== Sodium channel protein type 1 subunit alpha (Scn1a) in Mus musculus ==

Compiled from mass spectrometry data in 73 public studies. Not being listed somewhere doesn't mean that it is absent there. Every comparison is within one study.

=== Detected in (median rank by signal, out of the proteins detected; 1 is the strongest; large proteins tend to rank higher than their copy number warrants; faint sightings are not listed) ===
  thalamus — rank 1300 of 8800 (1 study)
  frontal cortex — rank 1300 of 5400 (2 studies, 540 to 2000)
  ventral tegmental area — rank 1000 of 3200 (1 study)
  cardiomyocytes — rank 580 of 910 (1 study)
  cultured hippocampal neurons — rank 1600 of 4400 (1 study)
  striatum — rank 2200 of 6500 (5 studies, 1000 to 3400)
  brain — rank 2300 of 6000 (24 studies, middle half 1700 to 2900)
  cerebral cortex — rank 2400 of 5600 (8 studies, middle half 2100 to 2600)
  prefrontal cortex — rank 2600 of 5600 (4 studies, 2300 to 2900)
  cortex — rank 2600 of 5400 (2 studies, 2300 to 2800)
  hippocampus — rank 2900 of 5800 (13 studies, middle half 2400 to 3300)
  hypothalamus — rank 3100 of 6600 (2 studies, 2700 to 3600)
  corpus callosum — rank 2800 of 5100 (2 studies, 2500 to 3200)
  kidney — rank 4300 of 11000 (1 study)
  cerebellum — rank 3400 of 6600 (5 studies, 1500 to 4600)
  dentate gyrus — rank 3200 of 4700 (1 study)
  cortical neurons — rank 5000 of 8600 (1 study)

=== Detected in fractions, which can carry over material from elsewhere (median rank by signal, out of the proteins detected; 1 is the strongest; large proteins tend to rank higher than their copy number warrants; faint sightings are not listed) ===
  striatum, synaptosomes — rank 820 of 7800 (1 study)
  brain, membranes — rank 640 of 4300 (2 studies, 470 to 800)
  brain, synaptosomes — rank 530 of 1800 (1 study)
  cerebral cortex, synaptoneurosomes — rank 1300 of 8600 (1 study)

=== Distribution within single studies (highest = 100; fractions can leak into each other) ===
  brain 100, kidney 12, liver 10
  brain 100, liver 23, kidney 17
  dorsal spinal cord 100, dorsal root ganglion 5
  tectum 100, cerebellum 69, frontal cortex 60, striatum 46, down to olfactory bulb 28

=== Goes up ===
  4 weeks vs 1 week of age [brain of C57BL/6J mice]: 2.3× (n=9)

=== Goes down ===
  lysolecithin lesion at 7 dpi vs no injection [corpus callosum of mice]: 1.5× (n=4)

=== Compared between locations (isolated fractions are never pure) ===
  dorsal spinal cord vs dorsal root ganglia [Mus musculus]: 19× higher (n=6)
  kidney vs brain [Mus musculus]: 8.2× lower (n=2)
  kidney vs brain [Mus musculus]: 6.1× lower (n=2)
  liver vs brain [Mus musculus]: 9.5× lower (n=2)
  liver vs brain [Mus musculus]: 4.4× lower (n=2)

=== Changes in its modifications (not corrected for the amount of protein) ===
  S1939 phosphorylation (A2APX8): TrkC D240A;D242A knock-in vs wild type [cortex of 4-6 week-old mice]: 1.3× higher (n=4)
  S1939 phosphorylation (A2APX8): TrkC D240A;D242A knock-in vs wild type [hippocampus of 4-week-old mice]: 1.5× higher (n=4)
  S528 phosphorylation (A2APX8): TrkC D240A;D242A knock-in vs wild type [cortex of 4-6 week-old mice]: 1.4× higher (n=4)
  S537 phosphorylation (A2APX8): TrkC D240A;D242A knock-in vs wild type [hippocampus of 4-week-old mice]: 1.4× higher (n=4)
  S623 phosphorylation (A2APX8): TrkC D240A;D242A knock-in vs wild type [cortex of 4-6 week-old mice]: 1.3× higher (n=4)
  S623 phosphorylation (A2APX8): TrkC D240A;D242A knock-in vs wild type [hippocampus of 4-week-old mice]: 1.4× higher (n=4)